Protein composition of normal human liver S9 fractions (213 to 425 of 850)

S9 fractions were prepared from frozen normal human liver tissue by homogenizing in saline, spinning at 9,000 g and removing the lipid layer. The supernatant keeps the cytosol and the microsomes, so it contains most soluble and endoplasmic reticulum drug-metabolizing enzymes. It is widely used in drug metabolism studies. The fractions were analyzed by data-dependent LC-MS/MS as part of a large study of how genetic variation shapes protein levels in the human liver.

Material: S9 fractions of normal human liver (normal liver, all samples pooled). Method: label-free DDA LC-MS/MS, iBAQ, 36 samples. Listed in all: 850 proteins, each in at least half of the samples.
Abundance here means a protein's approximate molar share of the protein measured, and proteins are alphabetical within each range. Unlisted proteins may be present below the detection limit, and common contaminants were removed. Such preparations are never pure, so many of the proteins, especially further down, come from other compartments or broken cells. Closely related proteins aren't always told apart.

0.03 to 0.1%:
* ACOT1 (Acyl-coenzyme A thioesterase 1) [Q86TX2] — usual location: cytoplasm and cytosol
* ACTC1/ACTA1 (Actin, alpha cardiac muscle 1) [P68032] — usual location: cytoplasm and cytoskeleton
* AKR1C3 (Aldo-keto reductase family 1 member C3) [P42330] — usual location: cytoplasm
* AKR1D1 (Aldo-keto reductase family 1 member D1) [P51857] — usual location: cytoplasm
* ALDH1B1 (Aldehyde dehydrogenase X, mitochondrial) [P30837] — usual location: mitochondrion
* ALDH8A1 (2-aminomuconic semialdehyde dehydrogenase) [Q9H2A2] — usual location: cytoplasm
* ARPC4 (Actin-related protein 2/3 complex subunit 4) [P59998] — usual location: cytoplasm and cytoskeleton
* ASPDH (Aspartate dehydrogenase domain-containing protein) [A6ND91]
* BAAT (Bile acid-CoA:amino acid N-acyltransferase) [Q14032] — usual location: cytoplasm and cytosol
* C3 (Complement C3) [P01024] — usual location: secreted and cell surface
* CAP1 (Adenylyl cyclase-associated protein 1) [Q01518] — usual location: cell membrane
* CYP2C9 (Cytochrome P450 2C9) [P11712] — usual location: endoplasmic reticulum and microsome membrane
* DDAH1 (N(G),N(G)-dimethylarginine dimethylaminohydrolase 1) [O94760]
* ECHDC2 (Enoyl-CoA hydratase domain-containing protein 2, mitochondrial) [Q86YB7] — usual location: mitochondrion
* ECI1 (Enoyl-CoA delta isomerase 1, mitochondrial) [P42126] — usual location: mitochondrion
* EEF1B2 (Elongation factor 1-beta) [P24534]
* EHHADH (Peroxisomal bifunctional enzyme) [Q08426] — usual location: peroxisome
* EPHX2 (Bifunctional epoxide hydrolase 2) [P34913] — usual location: cytoplasm and peroxisome
* FGL1 (Fibrinogen-like protein 1) [Q08830] — usual location: secreted
* FMO3 (Flavin-containing monooxygenase 3) [P31513] — usual location: microsome membrane and endoplasmic reticulum
* GAMT (Guanidinoacetate N-methyltransferase) [Q14353]
* GCHFR (GTP cyclohydrolase 1 feedback regulatory protein) [P30047] — usual location: nucleus and cytoplasm
* GLDC (Glycine dehydrogenase (decarboxylating), mitochondrial) [P23378] — usual location: mitochondrion
* GPX1 (Glutathione peroxidase 1) [P07203] — usual location: cytoplasm and mitochondrion
* GSTP1 (Glutathione S-transferase P) [P09211] — usual location: cytoplasm and mitochondrion
* GSTZ1 (Maleylacetoacetate isomerase) [O43708] — usual location: cytoplasm
* HAAO (3-hydroxyanthranilate 3,4-dioxygenase) [P46952] — usual location: cytoplasm and cytosol
* HADHA (Trifunctional enzyme subunit alpha, mitochondrial) [P40939] — usual location: mitochondrion
* HIBADH (3-hydroxyisobutyrate dehydrogenase, mitochondrial) [P31937] — usual location: mitochondrion
* HIBCH (3-hydroxyisobutyryl-CoA hydrolase, mitochondrial) [Q6NVY1] — usual location: mitochondrion
* HNMT (Histamine N-methyltransferase) [P50135] — usual location: cytoplasm
* HNRNPK (Heterogeneous nuclear ribonucleoprotein K) [P61978] — usual location: cytoplasm and nucleus
* HPX (Hemopexin) [P02790] — usual location: secreted
* HSD17B13 (17-beta-hydroxysteroid dehydrogenase 13) [Q7Z5P4] — usual location: lipid droplet and endoplasmic reticulum
* HSP90AB1 (Heat shock protein HSP 90-beta) [P08238] — usual location: cytoplasm and melanosome
* HSPA1B/HSPA1A (Heat shock 70 kDa protein 1B) [P0DMV9] — usual location: cytoplasm and cytoskeleton
* ISOC2 (Isochorismatase domain-containing protein 2) [Q96AB3] — usual location: cytoplasm and nucleus
* NAPRT (Nicotinate phosphoribosyltransferase) [Q6XQN6] — usual location: cytoplasm and cytosol
* PDIA6 (Protein disulfide-isomerase A6) [Q15084] — usual location: endoplasmic reticulum and cell membrane
* PGD (6-phosphogluconate dehydrogenase, decarboxylating) [P52209] — usual location: cytoplasm
* PNPO (Pyridoxine-5'-phosphate oxidase) [Q9NVS9]
* PSAT1 (Phosphoserine aminotransferase) [Q9Y617]
* PSMA2 (Proteasome subunit alpha type-2) [P25787] — usual location: cytoplasm and nucleus
* PSMA4 (Proteasome subunit alpha type-4) [P25789] — usual location: cytoplasm and nucleus
* PSMA5 (Proteasome subunit alpha type-5) [P28066] — usual location: cytoplasm and nucleus
* PSMA6 (Proteasome subunit alpha type-6) [P60900] — usual location: cytoplasm and nucleus
* PSMA7 (Proteasome subunit alpha type-7) [O14818] — usual location: cytoplasm and nucleus
* PSMB2 (Proteasome subunit beta type-2) [P49721] — usual location: cytoplasm and nucleus
* RAC1/RAC3 (Ras-related C3 botulinum toxin substrate 1) [P63000] — usual location: cell membrane and melanosome
* REEP6 (Receptor expression-enhancing protein 6) [Q96HR9] — usual location: endoplasmic reticulum and cytoplasmic vesicle
* RHOA (Transforming protein RhoA) [P61586] — usual location: cell membrane and cytoplasm
* RPL30 (Large ribosomal subunit protein eL30) [P62888] — usual location: cytoplasm
* SAR1B (Small COPII coat GTPase SAR1B) [Q9Y6B6] — usual location: endoplasmic reticulum and Golgi
* SCP2 (Sterol carrier protein 2) [P22307] — usual location: peroxisome and cytoplasm
* SEC14L2 (SEC14-like protein 2) [O76054] — usual location: cytoplasm and nucleus
* SPRYD4 (SPRY domain-containing protein 4) [Q8WW59]
* TAGLN2 (Transgelin-2) [P37802]
* TPT1 (Translationally-controlled tumor protein) [P13693] — usual location: cytoplasm
* UPB1 (Beta-ureidopropionase) [Q9UBR1] — usual location: cytoplasm

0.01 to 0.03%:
* A2M (Alpha-2-macroglobulin) [P01023] — usual location: secreted
* ACADVL (Very long-chain specific acyl-CoA dehydrogenase, mitochondrial) [P49748] — usual location: mitochondrion
* ACO2 (Aconitate hydratase, mitochondrial) [Q99798] — usual location: mitochondrion
* ACSM2A (Acyl-coenzyme A synthetase ACSM2A, mitochondrial) [Q08AH3] — usual location: mitochondrion
* ACTN4 (Alpha-actinin-4) [O43707] — usual location: nucleus and cytoplasm
* ACTR3 (Actin-related protein 3) [P61158] — usual location: cytoplasm and cytoskeleton
* ADK (Adenosine kinase) [P55263] — usual location: nucleus and cytoplasm
* AGL (Glycogen debranching enzyme) [P35573] — usual location: cytoplasm
* AK1 (Adenylate kinase isoenzyme 1) [P00568] — usual location: cytoplasm
* AK3 (GTP:AMP phosphotransferase AK3, mitochondrial) [Q9UIJ7] — usual location: mitochondrion
* ALDH5A1 (Succinate-semialdehyde dehydrogenase, mitochondrial) [P51649] — usual location: mitochondrion
* ALDOA (Fructose-bisphosphate aldolase A) [P04075] — usual location: cytoplasm and myofibril
* AMDHD1 (Probable imidazolonepropionase) [Q96NU7]
* ANP32A (Acidic leucine-rich nuclear phosphoprotein 32 family member A) [P39687] — usual location: nucleus and cytoplasm
* ANXA5 (Annexin A5) [P08758]
* ANXA6 (Annexin A6) [P08133] — usual location: cytoplasm and melanosome
* APOA2 (Apolipoprotein A-II) [P02652] — usual location: secreted
* APOC1 (Apolipoprotein C-I) [P02654] — usual location: secreted
* APOC3 (Apolipoprotein C-III) [P02656] — usual location: secreted
* ARF1/ARF3/ARF5 (ADP-ribosylation factor 1) [P84077] — usual location: Golgi and synapse
* BDH2 (Dehydrogenase/reductase SDR family member 6) [Q9BUT1] — usual location: cytoplasm
* BHMT2 (S-methylmethionine--homocysteine S-methyltransferase BHMT2) [Q9H2M3]
* CBS (Cystathionine beta-synthase) [P35520] — usual location: cytoplasm and nucleus
* CDC42 (Cell division control protein 42 homolog) [P60953] — usual location: cell membrane and cytoplasm
* CES2 (Cocaine esterase) [O00748] — usual location: endoplasmic reticulum
* CFL2 (Cofilin-2) [Q9Y281] — usual location: nucleus and cytoplasm
* CLIC1 (Chloride intracellular channel protein 1) [O00299] — usual location: nucleus and cytoplasm
* COTL1 (Coactosin-like protein) [Q14019] — usual location: cytoplasm and cytoskeleton
* CTSZ (Cathepsin Z) [Q9UBR2] — usual location: lysosome
* CUTA (Protein CutA) [O60888]
* CYP1A2 (Cytochrome P450 1A2) [P05177] — usual location: endoplasmic reticulum and microsome membrane
* CYP2E1 (Cytochrome P450 2E1) [P05181] — usual location: endoplasmic reticulum and microsome membrane
* CYP3A4 (Cytochrome P450 3A4) [P08684] — usual location: endoplasmic reticulum and microsome membrane
* DHRS4 (Dehydrogenase/reductase SDR family member 4) [Q9BTZ2] — usual location: peroxisome and nucleus
* DMGDH (Dimethylglycine dehydrogenase, mitochondrial) [Q9UI17] — usual location: mitochondrion
* DSTN (Destrin) [P60981]
* DYNLL2/DYNLL1 (Dynein light chain 2, cytoplasmic) [Q96FJ2] — usual location: cytoplasm and cytoskeleton
* ECHDC3 (Enoyl-CoA hydratase domain-containing protein 3, mitochondrial) [Q96DC8] — usual location: mitochondrion
* ECI2 (Enoyl-CoA delta isomerase 2) [O75521] — usual location: mitochondrion and peroxisome
* EEF1D (Elongation factor 1-delta) [P29692] — usual location: nucleus
* EIF4A1 (Eukaryotic initiation factor 4A-I) [P60842] — usual location: cytoplasm and perinuclear region
* ENO3 (Beta-enolase) [P13929] — usual location: cytoplasm
* ERP29 (Endoplasmic reticulum resident protein 29) [P30040] — usual location: endoplasmic reticulum and melanosome
* FAHD2A/FAHD2B (Oxaloacetate tautomerase FAHD2A, mitochondrial) [Q96GK7] — usual location: mitochondrion
* FDPS (Farnesyl pyrophosphate synthase) [P14324] — usual location: cytoplasm
* FGB (Fibrinogen beta chain) [P02675] — usual location: secreted
* FGG (Fibrinogen gamma chain) [P02679] — usual location: secreted
* FKBP1A/FKBP1C (Peptidyl-prolyl cis-trans isomerase FKBP1A) [P62942] — usual location: cytoplasm and cytosol
* FKBP2 (Peptidyl-prolyl cis-trans isomerase FKBP2) [P26885] — usual location: endoplasmic reticulum
* FLNB (Filamin-B) [O75369] — usual location: cytoplasm and cell cortex
* GALE (UDP-glucose 4-epimerase) [Q14376]
* GALK1 (Galactokinase) [P51570]
* GALM (Galactose mutarotase) [Q96C23] — usual location: cytoplasm
* GANAB (Neutral alpha-glucosidase AB) [Q14697] — usual location: endoplasmic reticulum and Golgi
* GATD3 (Glutamine amidotransferase-like class 1 domain-containing protein 3, mitochondrial) [P0DPI2] — usual location: mitochondrion
* GBE1 (1,4-alpha-glucan-branching enzyme) [Q04446]
* GNPNAT1 (Glucosamine 6-phosphate N-acetyltransferase) [Q96EK6] — usual location: Golgi and endosome membrane
* GSTK1 (Glutathione S-transferase kappa 1) [Q9Y2Q3] — usual location: peroxisome
* HADHB (Trifunctional enzyme subunit beta, mitochondrial) [P55084] — usual location: mitochondrion and endoplasmic reticulum
* HINT2 (Adenosine 5'-monophosphoramidase HINT2) [Q9BX68] — usual location: mitochondrion
* HNRNPA2B1 (Heterogeneous nuclear ribonucleoproteins A2/B1) [P22626] — usual location: nucleus and nucleoplasm
* HNRNPA3 (Heterogeneous nuclear ribonucleoprotein A3) [P51991] — usual location: nucleus
* HNRNPC/HNRNPCL4/HNRNPCL1/… (Heterogeneous nuclear ribonucleoproteins C1/C2) [P07910] — usual location: nucleus
* HNRNPD (Heterogeneous nuclear ribonucleoprotein D0) [Q14103] — usual location: nucleus and cytoplasm
* HPGD (15-hydroxyprostaglandin dehydrogenase [NAD(+)]) [P15428] — usual location: cytoplasm
* HSD17B6 (17-beta-hydroxysteroid dehydrogenase type 6) [O14756] — usual location: microsome membrane and early endosome membrane
* HSDL2 (Hydroxysteroid dehydrogenase-like protein 2) [Q6YN16] — usual location: peroxisome and mitochondrion
* HSPA9 (Stress-70 protein, mitochondrial) [P38646] — usual location: mitochondrion and nucleus
* HSPB1 (Heat shock protein beta-1) [P04792] — usual location: cytoplasm and nucleus
* ISOC1 (Isochorismatase domain-containing protein 1) [Q96CN7]
* IVD (Isovaleryl-CoA dehydrogenase, mitochondrial) [P26440] — usual location: mitochondrion
* LCP1 (Plastin-2) [P13796] — usual location: cytoplasm and cytoskeleton
* LGALS4 (Galectin-4) [P56470]
* LYPLA1 (Acyl-protein thioesterase 1) [O75608] — usual location: cytoplasm and cell membrane
* MGST1 (Microsomal glutathione S-transferase 1) [P10620] — usual location: endoplasmic reticulum and mitochondrion
* MMUT (Methylmalonyl-CoA mutase, mitochondrial) [P22033] — usual location: mitochondrion and cytoplasm
* MTTP (Microsomal triglyceride transfer protein large subunit) [P55157] — usual location: endoplasmic reticulum and Golgi
* MYDGF (Myeloid-derived growth factor) [Q969H8] — usual location: secreted and endoplasmic reticulum
* NAMPT (Nicotinamide phosphoribosyltransferase) [P43490] — usual location: nucleus and cytoplasm
* NCL (Nucleolin) [P19338] — usual location: nucleus and nucleolus
* NIPSNAP1 (Protein NipSnap homolog 1) [Q9BPW8] — usual location: mitochondrion
* NQO2 (Ribosyldihydronicotinamide dehydrogenase [quinone]) [P16083] — usual location: cytoplasm
* NUDT5 (ADP-sugar pyrophosphatase) [Q9UKK9] — usual location: nucleus
* PAFAH1B2 (Platelet-activating factor acetylhydrolase IB subunit alpha2) [P68402] — usual location: cytoplasm
* PAH (Phenylalanine-4-hydroxylase) [P00439]
* PAICS (Bifunctional phosphoribosylaminoimidazole carboxylase/phosphoribosylaminoimidazole succinocarboxamide synthetase) [P22234]
* PC (Pyruvate carboxylase, mitochondrial) [P11498] — usual location: mitochondrion
* PCBD1 (Pterin-4-alpha-carbinolamine dehydratase) [P61457] — usual location: cytoplasm and nucleus
* PCBP1 (Poly(rC)-binding protein 1) [Q15365] — usual location: nucleus and cytoplasm
* PDIA4 (Protein disulfide-isomerase A4) [P13667] — usual location: endoplasmic reticulum and melanosome
* PGLS (6-phosphogluconolactonase) [O95336] — usual location: cytoplasm
* PIPOX (Peroxisomal sarcosine oxidase) [Q9P0Z9] — usual location: peroxisome
* PKM (Pyruvate kinase PKM) [P14618] — usual location: cytoplasm and nucleus
* PLS3 (Plastin-3) [P13797] — usual location: cytoplasm
* POR (NADPH--cytochrome P450 reductase) [P16435] — usual location: endoplasmic reticulum
* PRDX3 (Thioredoxin-dependent peroxide reductase, mitochondrial) [P30048] — usual location: mitochondrion and cytoplasm
* PRDX4 (Peroxiredoxin-4) [Q13162] — usual location: cytoplasm and endoplasmic reticulum
* PRKCSH (Glucosidase 2 subunit beta) [P14314] — usual location: endoplasmic reticulum
* PRPS1 (Ribose-phosphate pyrophosphokinase 1) [P60891]
* PRTN3 (Myeloblastin) [P24158] — usual location: cytoplasmic granule and secreted
* PSMA1 (Proteasome subunit alpha type-1) [P25786] — usual location: cytoplasm and nucleus
* PSMA3 (Proteasome subunit alpha type-3) [P25788] — usual location: cytoplasm and nucleus
* PSMB1 (Proteasome subunit beta type-1) [P20618] — usual location: cytoplasm and nucleus
* PSMB3 (Proteasome subunit beta type-3) [P49720] — usual location: cytoplasm and nucleus
* PSMB4 (Proteasome subunit beta type-4) [P28070] — usual location: cytoplasm and nucleus
* PSMB6 (Proteasome subunit beta type-6) [P28072] — usual location: cytoplasm and nucleus
* PTGES3 (Prostaglandin E synthase 3) [Q15185] — usual location: cytoplasm
* RACK1 (Small ribosomal subunit protein RACK1) [P63244] — usual location: cell membrane and cytoplasm
* RAN (GTP-binding nuclear protein Ran) [P62826] — usual location: nucleus and cytoplasm
* RAP1A/RAP1B/RAP1BL (Ras-related protein Rap-1A) [P62834] — usual location: cell membrane and cytoplasm
* RBP4 (Retinol-binding protein 4) [P02753] — usual location: secreted
* RDH16 (Retinol dehydrogenase 16) [O75452] — usual location: microsome membrane and endoplasmic reticulum
* RGN (Regucalcin) [Q15493] — usual location: cytoplasm
* RNH1 (Ribonuclease inhibitor) [P13489] — usual location: cytoplasm and nucleus
* RPL13 (Large ribosomal subunit protein eL13) [P26373] — usual location: cytoplasm
* RPL14 (Large ribosomal subunit protein eL14) [P50914] — usual location: cytoplasm
* RPL22 (Large ribosomal subunit protein eL22) [P35268] — usual location: cytoplasm
* RPL27A (Large ribosomal subunit protein uL15) [P46776] — usual location: cytoplasm
* RPL7A (Large ribosomal subunit protein eL8) [P62424] — usual location: cytoplasm
* RPLP0/RPLP0P6 (Large ribosomal subunit protein uL10) [P05388] — usual location: nucleus and cytoplasm
* RPS13 (Small ribosomal subunit protein uS15) [P62277] — usual location: cytoplasm and nucleus
* RPS16 (Small ribosomal subunit protein uS9) [P62249] — usual location: cytoplasm and nucleus
* RPS18 (Small ribosomal subunit protein uS13) [P62269] — usual location: cytoplasm
* RPS25 (Small ribosomal subunit protein eS25) [P62851] — usual location: cytoplasm
* RPS3 (Small ribosomal subunit protein uS3) [P23396] — usual location: cytoplasm and nucleus
* RPS4X (Small ribosomal subunit protein eS4, X isoform) [P62701] — usual location: cytoplasm and nucleus
* RPS7 (Small ribosomal subunit protein eS7) [P62081] — usual location: cytoplasm and cytoskeleton
* RPS8 (Small ribosomal subunit protein eS8) [P62241] — usual location: cytoplasm and membrane
* RPSA (Small ribosomal subunit protein uS2) [P08865] — usual location: cell membrane and cytoplasm
* RRBP1 (Ribosome-binding protein 1) [Q9P2E9] — usual location: endoplasmic reticulum
* S100A9 (Protein S100-A9) [P06702] — usual location: secreted and cytoplasm
* SHMT2 (Serine hydroxymethyltransferase, mitochondrial) [P34897] — usual location: mitochondrion and cytoplasm
* SLC25A6 (ADP/ATP translocase 3) [P12236] — usual location: mitochondrion and membrane
* SLC27A5 (Long-chain fatty acid transport protein 5) [Q9Y2P5] — usual location: endoplasmic reticulum and microsome
* SPR (Sepiapterin reductase) [P35270] — usual location: cytoplasm
* ST13/ST13P4 (Hsc70-interacting protein) [P50502] — usual location: cytoplasm
* SUCLG1 (Succinate--CoA ligase [ADP/GDP-forming] subunit alpha, mitochondrial) [P53597] — usual location: mitochondrion
* SUCLG2 (Succinate--CoA ligase [GDP-forming] subunit beta, mitochondrial) [Q96I99] — usual location: mitochondrion
* TAGLN (Transgelin) [Q01995] — usual location: cytoplasm
* TPP1 (Tripeptidyl-peptidase 1) [O14773] — usual location: lysosome and melanosome
* TUBB (Tubulin beta chain) [P07437] — usual location: cytoplasm and cytoskeleton
* TXNDC17 (Thioredoxin domain-containing protein 17) [Q9BRA2] — usual location: cytoplasm
* TYMP (Thymidine phosphorylase) [P19971]
* UBA1 (Ubiquitin-like modifier-activating enzyme 1) [P22314] — usual location: cytoplasm and mitochondrion
* UBE2N/UBE2NL (Ubiquitin-conjugating enzyme E2 N) [P61088] — usual location: nucleus and cytoplasm
* UBE2V1 (Ubiquitin-conjugating enzyme E2 variant 1) [Q13404] — usual location: nucleus
* UFM1 (Ubiquitin-fold modifier 1) [P61960] — usual location: nucleus and cytoplasm
* UGT2B15/UGT2B17 (UDP-glucuronosyltransferase 2B15) [P54855] — usual location: endoplasmic reticulum
* UGT2B7 (UDP-glucuronosyltransferase 2B7) [P16662] — usual location: endoplasmic reticulum
* VCP (Transitional endoplasmic reticulum ATPase) [P55072] — usual location: cytoplasm and cytosol
* WDR1 (WD repeat-containing protein 1) [O75083] — usual location: cytoplasm and cytoskeleton
* YWHAB (14-3-3 protein beta/alpha) [P31946] — usual location: cytoplasm and melanosome
* YWHAG (14-3-3 protein gamma) [P61981] — usual location: cytoplasm and cytosol
* YWHAQ (14-3-3 protein theta) [P27348] — usual location: cytoplasm